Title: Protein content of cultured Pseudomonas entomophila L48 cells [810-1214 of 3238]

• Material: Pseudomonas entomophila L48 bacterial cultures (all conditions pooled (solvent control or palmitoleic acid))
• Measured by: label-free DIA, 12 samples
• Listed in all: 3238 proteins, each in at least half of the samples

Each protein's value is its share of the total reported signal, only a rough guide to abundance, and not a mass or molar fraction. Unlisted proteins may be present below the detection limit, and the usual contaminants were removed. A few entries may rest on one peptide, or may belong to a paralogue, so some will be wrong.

PSEEN0669 (P-type Cu(+) transporter): 120 ppm; zwf-1 (Glucose-6-phosphate 1-dehydrogenase): 120 ppm; PSEEN0542 (Uncharacterized protein): 120 ppm; PSEEN0584 (Thioredoxin): 120 ppm; PSEEN1004 (Glycine zipper 2TM domain-containing protein): 120 ppm; PSEEN2970 (Putative multidrug efflux RND membrane fusion protein): 110 ppm; mpl (UDP-N-acetylmuramate--L-alanyl-gamma-D-glutamyl-meso-2,6-diaminoheptandioate ligase): 110 ppm; PSEEN4973 (ADP-ribose pyrophosphatase): 110 ppm; PSEEN5402 (aldehyde dehydrogenase (NAD(+))): 110 ppm.
PSEEN0069 (Putative lipoprotein): 110 ppm; pdxH (Pyridoxine/pyridoxamine 5'-phosphate oxidase): 110 ppm; PSEEN2266 (Methyltransferase domain-containing protein): 110 ppm; pcnB (Poly(A) polymerase I): 110 ppm; PSEEN4078 (Putative glycosyl transferase MigA): 110 ppm; rsfS (Ribosomal silencing factor RsfS): 110 ppm; soj (Chromosome partitioning ATPase ParA): 110 ppm; PSEEN5102 (Outer membrane lipoprotein Blc): 110 ppm; engB (Probable GTP-binding protein EngB): 110 ppm.
ispH (4-hydroxy-3-methylbut-2-enyl diphosphate reductase): 110 ppm; PSEEN2153 (Putative polyketide synthase): 110 ppm; PSEEN5302 (Putative adenylate cyclase): 110 ppm; ccoP-1 (Cbb3-type cytochrome c oxidase subunit): 110 ppm; PSEEN0718 (DEAD-box ATP-dependent RNA helicase RhpA): 110 ppm; dnaB (Replicative DNA helicase): 110 ppm; PSEEN1693 (SPOR domain-containing protein): 110 ppm; PSEEN2888 (3-hydroxyisobutyryl-CoA hydrolase): 110 ppm; cysD (Sulfate adenylyltransferase subunit 2): 110 ppm.
fusA (Elongation factor G): 110 ppm; PSEEN3288 (Putative oxidoreductase, short-chain dehydrogenase/reductase family): 110 ppm; PSEEN4865 (histidine kinase): 110 ppm; glgE (Alpha-1,4-glucan:maltose-1-phosphate maltosyltransferase): 110 ppm; cdsA (Phosphatidate cytidylyltransferase): 110 ppm; PSEEN1540 (Putative membrane sulfatase): 110 ppm; PSEEN5059 (Putative pre-16S rRNA nuclease): 110 ppm; polA (DNA polymerase I): 110 ppm; trpD (Anthranilate phosphoribosyltransferase): 110 ppm.
rmlA (Glucose-1-phosphate thymidylyltransferase): 110 ppm; PSEEN0533 (Type VI secretion system baseplate subunit TssK): 110 ppm; PSEEN5454 (Putative transcriptional regulator, LysR family): 110 ppm; PSEEN5475 (Putative long-chain acyl-CoA thioester hydrolase): 110 ppm; PSEEN4754 (Putative transcriptional regulator, ArsR family): 110 ppm; ccmE (Cytochrome c-type biogenesis protein CcmE): 110 ppm; PSEEN4223 (Putative aminotransferase): 110 ppm; PSEEN4615 (Putative oxidoreductase, short chain dehydrogenase/reductase family): 110 ppm; argA (Amino-acid acetyltransferase): 110 ppm.
PSEEN2341 (YNCE-like beta-propeller domain-containing protein): 110 ppm; prpC (Citrate synthase): 110 ppm; dapF (Diaminopimelate epimerase): 110 ppm; metY (O-succinylhomoserine sulfhydrylase): 110 ppm; apeB (Probable M18 family aminopeptidase 2): 110 ppm; mutS (DNA mismatch repair protein MutS): 110 ppm; minC (Probable septum site-determining protein MinC): 110 ppm; PSEEN3923 (YecA family protein): 110 ppm; PSEEN2225 (Bax inhibitor-1/YccA family protein): 110 ppm.
hmp (Flavohemoprotein): 110 ppm; PSEEN1564 (Putative transcriptional regulator (MarR family)): 100 ppm; PSEEN0260 (Putative aminotransferase, class III): 100 ppm; PSEEN3911 (Putative NAD(P)H nitroreductase): 100 ppm; PSEEN0586 (Lipoprotein): 100 ppm; PSEEN2965 (Bacteriophage N4 adsorption protein A C-terminal domain-containing protein): 100 ppm; phbA (Acetyl-CoA acetyltransferase): 100 ppm; PSEEN1116 (Putative lipoprotein): 100 ppm; gshA (Glutamate--cysteine ligase): 100 ppm.
PSEEN4963 (Histidine kinase): 100 ppm; PSEEN2136 (Putative Aspartyl/Asparaginyl beta-hydroxylase): 100 ppm; PSEEN4124 (Quorum-sensing-regulated virulence factor): 100 ppm; dnaA (Chromosomal replication initiator protein DnaA): 100 ppm; PSEEN1090 (Nucleotide-binding protein PSEEN1090): 100 ppm; PSEEN2029 (Putative transcriptional regulator, GntR family): 100 ppm; PSEEN5525 (Peptidase M28 domain-containing protein): 100 ppm; parC (DNA topoisomerase 4 subunit A): 100 ppm; oprI (Outer membrane lipoprotein OprI): 100 ppm.
ftsY (Signal recognition particle receptor FtsY): 100 ppm; PSEEN2981 (AB hydrolase-1 domain-containing protein): 100 ppm; PSEEN4039 (Putative cystathionine gamma-synthase): 100 ppm; nagZ (Beta-hexosaminidase): 100 ppm; PSEEN3961 (Putative transcriptional regulator, LysR family): 100 ppm; PSEEN5006 (Metalloprotease TldD/E C-terminal domain-containing protein): 100 ppm; pvdA (L-ornithine N5-oxygenase PvdA): 100 ppm, found in 10 of 12; uvrD (DNA helicase II): 100 ppm; gcvT-2 (aminomethyltransferase): 99 ppm.
aotJ-1 (Arginine/ornithine periplasmic-binding protein AotJ): 99 ppm; phoL (PhoH-like protein): 99 ppm; def-1 (Peptide deformylase): 99 ppm; PSEEN0931 (Putative fructose transport system repressor FruR): 99 ppm; PSEEN0007 (Putative metallo-beta-lactamase family protein): 99 ppm; gcvP-1 (Glycine dehydrogenase (decarboxylating)): 99 ppm; cioA (Ubiquinol oxidase subunit I, cyanide insensitive): 99 ppm; PSEEN2906 (DUF1842 domain-containing protein): 98 ppm; PSEEN5226 (Copper-containing nitrite reductase): 98 ppm.
PSEEN1245 (Putative methyl-accepting chemotaxis transducer): 97 ppm; PSEEN1900 (Putative ATP-dependent zinc protease domain-containing protein): 97 ppm; ndh (NADH dehydrogenase II): 97 ppm; darP (Dual-action ribosomal maturation protein DarP): 97 ppm; PSEEN2151 (Putative Ornithine cyclodeaminase): 97 ppm; PSEEN0226 (Putative RNA-binding transcription accessory protein): 97 ppm; PSEEN4696 (Paraquat-inducible protein B): 97 ppm; PSEEN1027 (Omega-amidase YafV): 97 ppm; PSEEN3113 (Putative Dyp-type peroxidase): 96 ppm.
PSEEN4155 (Putative pyocin R2_PP, tail sheath protein gpFI): 96 ppm; PSEEN1524 (Putative isochorismatase): 96 ppm; cycL (Cytochrome c-type biogenesis protein): 96 ppm; PSEEN1741 (Putative phosphoenolpyruvate synthase regulatory protein): 96 ppm; gcvH-1 (Glycine cleavage system H protein): 96 ppm; PSEEN4601 (Ribosomal subunit interface protein): 95 ppm; pyrR (Bifunctional protein PyrR): 95 ppm; hutC (Histidine utilization repressor): 95 ppm; prpB (2-methylisocitrate lyase): 94 ppm.
PSEEN3696 (Putative response regulator): 94 ppm; sspB (Stringent starvation protein B): 94 ppm; lrp (Leucine-responsive regulatory protein): 93 ppm; PSEEN4095 (Probable transcriptional regulatory protein PSEEN4095): 93 ppm; bkdB (Dihydrolipoamide acetyltransferase component of pyruvate dehydrogenase complex): 93 ppm; PSEEN3617 (DUF4389 domain-containing protein): 93 ppm; ftsK (DNA translocase FtsK): 93 ppm; lpxA (Acyl-[acyl-carrier-protein]--UDP-N-acetylglucosamine O-acyltransferase): 93 ppm; cstA (Carbon starvation protein CstA): 93 ppm.
rpoN (RNA polymerase sigma-54 factor): 93 ppm; ccoO-1 (Cytochrome c oxidase, cbb3-type, subunit II): 92 ppm; hexR (HTH-type transcriptional regulator HexR): 92 ppm; PSEEN1596 (Putative ABC transporter, ATP-binding protein): 92 ppm; PSEEN5494 (Putative acetyltransferase, GNAT family): 92 ppm; msbA (Lipid A export ATP-binding/permease protein msbA): 91 ppm; mfd (Transcription-repair-coupling factor): 91 ppm; PSEEN5341 (UPF0178 protein PSEEN5341): 91 ppm; rluC (Pseudouridine synthase): 91 ppm.
xthA (Exonuclease III): 91 ppm; rlmN (Dual-specificity RNA methyltransferase RlmN): 91 ppm; fliG (Flagellar motor switch protein FliG): 91 ppm; aotM-1 (Histidine/lysine/arginine/ornithine transport system permease protein HisM): 90 ppm; PSEEN0805 (Putative cobalamin synthesis protein/P47K family protein): 90 ppm; spoT (guanosine-3',5'-bis(diphosphate) 3'-diphosphatase): 90 ppm; nuoE (NADH-quinone oxidoreductase subunit E): 90 ppm; PSEEN1177 (Putative transcriptional regulator, PadR family): 90 ppm; PSEEN0381 (Rhodanese domain-containing protein): 90 ppm.
PSEEN0889 (Putative hypoxanthine phosphoribosyltransferase): 90 ppm; lipA (Lipoyl synthase): 90 ppm; rnk (Regulator of nucleoside diphosphate kinase): 89 ppm; algU (RNA polymerase sigma factor): 89 ppm; PSEEN5274 (DUF6531 domain-containing protein): 89 ppm; rhlB (ATP-dependent RNA helicase RhlB): 89 ppm; PSEEN2514 (ParB/Sulfiredoxin domain-containing protein): 89 ppm; zapE (Cell division protein ZapE): 88 ppm; PSEEN0423 (UPF0229 protein PSEEN0423): 88 ppm.
mucB (Sigma factor algU regulatory protein MucB): 88 ppm; gloA (Lactoylglutathione lyase): 88 ppm; PSEEN4908 (Putative transcriptional regulator, TetR family): 88 ppm; PSEEN4442 (Lipopolysaccharide export system permease protein LptF): 88 ppm; psiF (Protein induced by phosphate starvation): 87 ppm; rpoZ (DNA-directed RNA polymerase subunit omega): 87 ppm; PSEEN4959 (HDOD domain-containing protein): 87 ppm; zwf-2 (Glucose-6-phosphate 1-dehydrogenase): 87 ppm; PSEEN0051 (YheV family metal-binding protein): 87 ppm.
PSEEN1760 (Putative transcriptional regulator, GntR family): 87 ppm; PSEEN1040 (Quaternary amine transport ATP-binding protein): 87 ppm; rpoS (RNA polymerase sigma factor RpoS): 87 ppm; PSEEN2620 (UvrABC system protein A): 87 ppm; PSEEN0422 (SpoVR family protein): 87 ppm; PSEEN0809 (Transcriptional regulator): 86 ppm; PSEEN1840 (Putative endoribonuclease): 86 ppm; PSEEN0836 (Uncharacterized protein): 86 ppm; PSEEN1471 (Polyphosphate kinase-2-related domain-containing protein): 86 ppm.
gcdH (glutaryl-CoA dehydrogenase (ETF)): 86 ppm; rph (Ribonuclease PH): 86 ppm; PSEEN0297 (Ribosomal RNA small subunit methyltransferase D): 85 ppm; PSEEN1450 (Serine/threonine protein kinase): 85 ppm; mutL (DNA mismatch repair protein MutL): 85 ppm; ftsE (Cell division ATP-binding protein FtsE): 85 ppm; PSEEN3655 (Putative lipoprotein): 85 ppm; PSEEN1485 (Putative chlorohydrolase): 85 ppm; grpE (Protein GrpE): 85 ppm.
PSEEN1378 (Corrinoid adenosyltransferase): 85 ppm; recR (Recombination protein RecR): 85 ppm; PSEEN1821 (DUF2491 family protein): 85 ppm; PSEEN1865 (Class I SAM-dependent methyltransferase): 85 ppm; PSEEN0697 (Putative outer membrane lipoprotein (OmpA domain)): 85 ppm; PSEEN4787 (Putative transporter): 84 ppm; PSEEN3979 (Activator of Hsp90 ATPase homologue 1/2-like C-terminal domain-containing protein): 84 ppm; argI (Ornithine carbamoyltransferase): 84 ppm; PSEEN5034 (Putative long-chain acyl-CoA thioester hydrolase family protein): 83 ppm.
dfp (Coenzyme A biosynthesis bifunctional protein CoaBC): 83 ppm; ubiB (Probable protein kinase UbiB): 83 ppm; gltI (Glutamate/aspartate ABC transporter, periplasmic binding protein): 83 ppm; PSEEN2299 (UPF0502 protein PSEEN2299): 83 ppm; PSEEN1176 (Putative iron-chelator utilization protein): 83 ppm; mdtA (Multidrug resistance efflux pump membrane fusion protein): 83 ppm; PSEEN0192 (Putative response regulator): 83 ppm; pth (Peptidyl-tRNA hydrolase): 82 ppm; PSEEN4413 (Putative N-acyl-D-glucosamine 2-epimerase): 82 ppm.
fadB2x (3-hydroxyacyl-CoA dehydrogenase FadB2x): 82 ppm; PSEEN0284 (Uncharacterized protein): 82 ppm; PSEEN1585 (Glutathione peroxidase): 82 ppm; PSEEN4708 (CDP-diacylglycerol--serine O-phosphatidyltransferase): 82 ppm; ttg2E (Toluene-tolerance protein TtgE): 82 ppm; PSEEN0932 (phosphoenolpyruvate--protein phosphotransferase): 81 ppm; bglX (Periplasmic beta-glucosidase): 81 ppm; PSEEN3632 (DUF599 family protein): 81 ppm; cheR (Chemotaxis protein methyltransferase): 81 ppm.
ccd (Cytosine deaminase): 81 ppm; PSEEN0611 (Uncharacterized protein): 81 ppm; PSEEN2149 (Putative non-ribosomal peptide synthetase): 81 ppm; PSEEN4190 (Putative Peptidase M23B): 81 ppm; PSEEN0940 (Putative porin OprD family): 80 ppm; PSEEN5318 (Cell division protein ZapA): 80 ppm; PSEEN0456 (HIT domain-containing protein): 80 ppm; metXS (Homoserine O-succinyltransferase): 80 ppm; epd (Erythrose-4-phosphate dehydrogenase): 80 ppm.
rluD (Pseudouridine synthase): 79 ppm; PSEEN1042 (Putative glycine betaine/carnitine/choline ABC transporter, periplasmic binding protein): 79 ppm; PSEEN0365 (Putative chromosome partitioning protein, ParA family): 79 ppm; cysM (Cysteine synthase): 79 ppm; PSEEN0532 (Type VI secretion system lipoprotein TssJ): 79 ppm; PSEEN5394 (Puttaive metal-dependent hydrolase Amidohydrolase family): 79 ppm; PSEEN4664 (AAA family ATPase): 79 ppm; PSEEN3964 (Putative ABC transporter, ATP-binding protein/permease protein): 79 ppm; PSEEN2588 (Putative oxidoreductase, short-chain dehydrogenase/reductase family): 79 ppm.
PSEEN1587 (Uncharacterized protein): 79 ppm; dnaG (DNA primase): 79 ppm; PSEEN2772 (Putative transcriptional regulator, AraC family): 79 ppm; rfaF (lipopolysaccharide heptosyltransferase II): 79 ppm; mltG (Endolytic murein transglycosylase): 78 ppm; PSEEN4906 (AsmA domain-containing protein): 78 ppm; PSEEN3259 (Putative kinase): 78 ppm, found in 11 of 12; aroK (Shikimate kinase): 78 ppm; PSEEN4186 (Putative transcriptional regulator): 78 ppm.
ccoN-1 (cytochrome-c oxidase): 78 ppm; PSEEN0658 (Putative lipoprotein): 78 ppm; PSEEN4534 (UPF0246 protein PSEEN4534): 78 ppm; PSEEN5247 (D-2-hydroxyglutarate dehydrogenase): 77 ppm; moaC (Cyclic pyranopterin monophosphate synthase): 77 ppm; PSEEN2420 (Putative gluconate permease (GntP family)): 77 ppm; tadA (tRNA-specific adenosine deaminase): 77 ppm; PSEEN4122 (Putative DNA-binding response regulator, LuxR family): 77 ppm; coq7 (3-demethoxyubiquinol 3-hydroxylase): 76 ppm.
PSEEN3877 (Topoisomerase II): 76 ppm; PSEEN0965 (Putative aminotransferase (Transaminase)): 76 ppm; PSEEN5098 (HutD family protein): 76 ppm; motA (Flagellar motor protein MotA): 76 ppm; PSEEN0095 (Putative lipoprotein): 76 ppm; PSEEN0541 (DUF6531 domain-containing protein): 76 ppm; PSEEN1789 (Nucleoid-associated protein PSEEN1789): 76 ppm; PSEEN1766 (Putative transcriptional regulator (GntR-family)): 75 ppm; hisI (Phosphoribosyl-AMP cyclohydrolase): 75 ppm.
PSEEN1898 (ATP-grasp domain-containing protein): 75 ppm; fmt (Methionyl-tRNA formyltransferase): 75 ppm; sda-3 (L-serine dehydratase): 75 ppm; PSEEN2197 (JmjC domain-containing protein): 75 ppm; PSEEN0019 (Putative lipid A biosynthesis lauroyl acyltransferase): 75 ppm; PSEEN2944 (Transporter): 75 ppm; PSEEN2164 (Putative FAD-dependant oxidoreductase): 74 ppm; PSEEN1020 (Putative transcriptional regulator): 74 ppm; PSEEN0531 (FHA domain-containing protein): 74 ppm.
PSEEN0831 (Chromosome partitioning protein ParA): 74 ppm; hflX (GTPase HflX): 74 ppm; fdoG (Formate dehydrogenase-O, major subunit): 74 ppm; chiC (chitinase): 74 ppm; PSEEN3695 (Putative anti-anti-sigma factor): 74 ppm; PSEEN0709 (Putative Lysophospholipase): 74 ppm; PSEEN4725 (Aminotransferase): 74 ppm; ttg2B (Intermembrane phospholipid transport system permease protein MlaE): 74 ppm; PSEEN2370 (Putative tyrosine decarboxylase): 74 ppm.
PSEEN4921 (Azurin): 74 ppm; PSEEN1023 (Ancillary SecYEG translocon subunit/Cell division coordinator CpoB TPR domain-containing protein): 73 ppm; quiA (Quinate dehydrogenase (Pyrroloquinoline-quinone)): 73 ppm; PSEEN0206 (Putative amino acid ABC transporter, permease protein): 73 ppm; PSEEN2052 (4-alpha-glucanotransferase): 73 ppm; PSEEN0807 (cyclic-guanylate-specific phosphodiesterase): 73 ppm; PSEEN0277 (Putative sodium:dicarboxylate symporter): 73 ppm; PSEEN0800 (BON domain-containing protein): 73 ppm; PSEEN2138 (Putative ABC transporter with duplicated ATPase domain): 73 ppm.
purE (N5-carboxyaminoimidazole ribonucleotide mutase): 73 ppm; PSEEN1427 (DUF1232 domain-containing protein): 73 ppm; PSEEN5487 (Putative transcriptional regulator, AraC family): 73 ppm; PSEEN4016 (Putative allophanate hydrolase subunit 2): 73 ppm; fliD (Flagellar hook-associated protein 2): 73 ppm; sdaC (Serine transport protein): 73 ppm; PSEEN1226 (Acyl-homoserine lactone acylase QuiP): 73 ppm; pta (Phosphate acetyltransferase): 73 ppm; rffA (TDP-4-oxo-6-deoxy-D-glucose transaminase): 72 ppm.
PSEEN5202 (DUF2628 domain-containing protein): 72 ppm; rlmL (Ribosomal RNA large subunit methyltransferase K/L): 72 ppm; trmA (tRNA/tmRNA (uracil-C(5))-methyltransferase): 72 ppm; apt (Adenine phosphoribosyltransferase): 72 ppm; PSEEN3000 (NnrS protein): 72 ppm; thiI (tRNA sulfurtransferase): 72 ppm; PSEEN3904 (Putative phosphoesterase (PHP family)): 71 ppm; PSEEN0574 (dTDP-4-dehydrorhamnose reductase): 71 ppm; mgtE (Magnesium transporter MgtE): 71 ppm.
panB2 (3-methyl-2-oxobutanoate hydroxymethyltransferase 2): 71 ppm; aotQ-1 (Arginine/ornithine transport protein AotQ (Membrane)): 71 ppm; phhA (Phenylalanine-4-hydroxylase): 71 ppm; colR (Response regulator ColR): 71 ppm; murB (UDP-N-acetylenolpyruvoylglucosamine reductase): 71 ppm; PSEEN1368 (DUF3108 domain-containing protein): 71 ppm; mrcA (Penicillin-binding protein 1A): 71 ppm; PSEEN2904 (DUF3313 domain-containing protein): 71 ppm; hdtS (N-acylhomoserine lactone synthase): 71 ppm.
surA (Chaperone SurA): 71 ppm; PSEEN1280 (Putative FAD-dependent dehydrogenases): 71 ppm; PSEEN4551 (Putative oxidoreductase, short-chain dehydrogenase/reductase family): 71 ppm; ahpF (Alkyl hydroperoxide reductase subunit F): 71 ppm; prfA (Peptide chain release factor 1): 71 ppm; PSEEN3569 (Endonuclease GajA/Old nuclease/RecF-like AAA domain-containing protein): 70 ppm; fklB (Peptidyl-prolyl cis-trans isomerase): 70 ppm; ribD (Riboflavin biosynthesis protein RibD): 70 ppm; PSEEN0343 (Excinuclease): 70 ppm.
PSEEN0754 (Helicase/UvrB N-terminal domain-containing protein): 70 ppm; dapE (Succinyl-diaminopimelate desuccinylase): 70 ppm; iscS-2 (cysteine desulfurase): 70 ppm; potF-2 (Putrescine ABC transporter, periplasmic putrescine-binding protein): 70 ppm; cadA (Cadmium translocating P-type ATPase): 70 ppm; pqqB (Coenzyme PQQ synthesis protein B): 69 ppm; PSEEN2078 (Translocation and assembly module subunit TamA): 69 ppm; atpE (ATP synthase subunit c): 69 ppm; PSEEN0137 (Putative transcriptional regulator, GntR family): 69 ppm.
PSEEN0534 (Type IV / VI secretion system DotU domain-containing protein): 69 ppm; PSEEN3457 (Putative alginate specific ion channel AlgE-like): 69 ppm; leuC (3-isopropylmalate dehydratase large subunit): 69 ppm; PSEEN1860 (Amidinotransferase): 69 ppm; hflD (High frequency lysogenization protein HflD homolog): 68 ppm; pcaR (Regulatory protein for pca operon (Activator)): 68 ppm; uvrB (UvrABC system protein B): 68 ppm; PSEEN2925 ((S)-ureidoglycine aminohydrolase): 68 ppm; ribA (GTP cyclohydrolase-2): 68 ppm.
trmB (tRNA (guanine-N(7)-)-methyltransferase): 68 ppm; gcvT-1 (Aminomethyltransferase): 67 ppm; hcnB (Hydrogene cyanide synthase HcnB): 67 ppm; PSEEN4967 (TIGR02281 family clan AA aspartic protease): 67 ppm; PSEEN3467 (Putative glutathione S-transferase): 67 ppm; PSEEN3654 (Putative outer membrane protein OmpA family): 67 ppm; PSEEN3027 (Putative serine protease PspB): 67 ppm; PSEEN1274 (Putative hydrolase): 67 ppm; ppiC-2 (Peptidyl-prolyl cis-trans isomerase (PPIase) (Rotamase)): 67 ppm.
PSEEN5450 (NAD-dependent epimerase/dehydratase domain-containing protein): 67 ppm; xenB (Xenobiotic reductase B): 67 ppm; PSEEN1509 (DUF2897 family protein): 67 ppm; PSEEN0668 (Putative transcription regulator heavy metal-dependent MerE family): 67 ppm; PSEEN2051 (Putative maltooligosyl trehalose synthase): 67 ppm; PSEEN4786 (Zinc-dependent peptidase (Neutral)): 67 ppm; PSEEN0401 (Tryptophan 2-monooxygenase): 67 ppm; PSEEN4111 (Bacterial virulence domain-containing protein): 66 ppm; PSEEN2827 (Putative Peptidylprolyl isomerase): 66 ppm.
ftsX (Cell division protein FtsX): 66 ppm; PSEEN3401 (histidine kinase): 66 ppm; pcaB (3-carboxy-cis,cis-muconate cycloisomerase): 66 ppm; aguA (Agmatine deiminase): 66 ppm; sun (16S rRNA (cytosine(967)-C(5))-methyltransferase): 66 ppm; dnaX (DNA polymerase III subunit gamma/tau): 66 ppm; hupA (DNA-binding protein HU-alpha): 66 ppm; PSEEN3845 (Putative chemotaxis protein CheV): 65 ppm; moaD (Molybdopterin synthase sulfur carrier subunit): 65 ppm.
PSEEN0454 (DUF2157 domain-containing protein): 65 ppm; surE (5'-nucleotidase SurE): 64 ppm; paaH (Putative 3-hydroxybutyryl-CoA dehydrogenase): 64 ppm; PSEEN2267 (Putative oxidoreductase, short-chain dehydrogenase/reductase family): 64 ppm; PSEEN3568 (ABC-type dipeptide transporter): 64 ppm; PSEEN0432 (N-acetylmuramate/N-acetylglucosamine kinase): 64 ppm; PSEEN4352 (NAD(P)-binding domain-containing protein): 64 ppm; PSEEN1251 (diguanylate cyclase): 64 ppm; rsgA (Small ribosomal subunit biogenesis GTPase RsgA): 64 ppm.
PSEEN3195 (Carboxymuconolactone decarboxylase-like domain-containing protein): 64 ppm; csrA-2 (Translational regulator CsrA): 63 ppm; PSEEN5017 (Putative sensory box protein/response regulator (Hybrid)): 63 ppm; PSEEN0298 (Putative zinc-dependent peptidase, M16 family): 63 ppm; PSEEN5105 (DUF924 domain-containing protein): 63 ppm; PSEEN3811 (Putative anti-sigma F factor antagonist): 63 ppm; phoP (Transcriptional regulatory protein PhoP): 63 ppm; PSEEN4129 (CinA C-terminal domain-containing protein): 63 ppm; PSEEN2516 (Multidrug-efflux transporter): 63 ppm.
cafA (Ribonuclease G): 63 ppm; PSEEN5228 (Uncharacterized protein): 63 ppm; nuoN (NADH-quinone oxidoreductase subunit N): 63 ppm; PSEEN5367 (DUF484 family protein): 62 ppm; PSEEN1077 (dTTP/UTP pyrophosphatase): 62 ppm; PSEEN0728 (Putative acetyltransferase, GNAT family): 62 ppm; PSEEN4007 (S1 motif domain-containing protein): 62 ppm; PSEEN1258 (Flavohemoglobin expression-modulating QEGLA motif protein): 62 ppm; PSEEN4245 (YaeQ family protein): 62 ppm.
ribC (Riboflavin synthase): 62 ppm; maiA (Maleylacetoacetate isomerase): 62 ppm; PSEEN5374 (Transcriptional regulator SutA RNAP-binding domain-containing protein): 62 ppm; fliF (Flagellar M-ring protein): 61 ppm; PSEEN3733 (Putative lytic murein transglycosylase, soluble): 61 ppm; PSEEN0753 (site-specific DNA-methyltransferase (adenine-specific)): 61 ppm; PSEEN4462 (Membrane protein FxsA): 61 ppm; PSEEN2137 (RNA 2',3'-cyclic phosphodiesterase): 61 ppm; PSEEN4017 (Putative allophanate hydrolase subunit 1): 61 ppm.
PSEEN1549 (Uncharacterized protein): 61 ppm; aroE (Shikimate dehydrogenase (NADP(+))): 61 ppm; fadH (2,4-dienoyl-CoA reductase): 61 ppm; ribF (Riboflavin biosynthesis protein): 61 ppm; PSEEN4772 (ferredoxin--NADP(+) reductase): 61 ppm; glpE (Thiosulfate sulfurtransferase GlpE): 61 ppm; PSEEN2996 (Putative Na+/H+ antiporter, NahC family): 60 ppm; PSEEN4402 (Merozoite surface protein 3b): 60 ppm; PSEEN2618 (Formaldehyde-responsive transcriptional repressor FrmR): 60 ppm.
PSEEN2628 (Isocitrate lyase/phosphoenolpyruvate mutase family protein): 60 ppm; PSEEN3620 (ABC transporter substrate-binding protein): 60 ppm; PSEEN4473 (Corrinoid adenosyltransferase): 60 ppm; PSEEN0884 (Renalase): 60 ppm; ruvB (Holliday junction branch migration complex subunit RuvB): 60 ppm; PSEEN5013 (Putative threonine dehydratase): 60 ppm; pitA (Phosphate transporter): 60 ppm; PSEEN4928 (DUF2232 domain-containing protein): 60 ppm; sstT (Serine/threonine transporter SstT): 60 ppm.